== SPT4 (Transcription elongation factor SPT4), Saccharomyces cerevisiae ==

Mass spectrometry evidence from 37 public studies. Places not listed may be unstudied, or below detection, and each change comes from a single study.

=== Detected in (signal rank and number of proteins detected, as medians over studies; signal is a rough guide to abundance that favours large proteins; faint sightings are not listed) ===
- colonies — #1000 of 2500 (1 study)
- cultured cells — #1700 of 3400 (34 studies, middle half 1300 to 2100)
- meiotic cells — #1600 of 2600 (1 study)

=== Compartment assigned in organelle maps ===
- nucleus — yeast cells

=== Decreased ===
- Zeocin vs untreated, in wild-type cells [chromatin fraction of alpha-factor G1-arrested Saccharomyces cerevisiae cells]: 1.7× (n=3)

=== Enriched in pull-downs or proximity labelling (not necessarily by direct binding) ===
- DestniID-Odc1 proximity labeling vs empty-vector control [streptavidin pull-downs of desthiobiotin-labeled proteins from Saccharomyces cerevisiae cells]: quantified only in DestniID-Odc1 (n=3)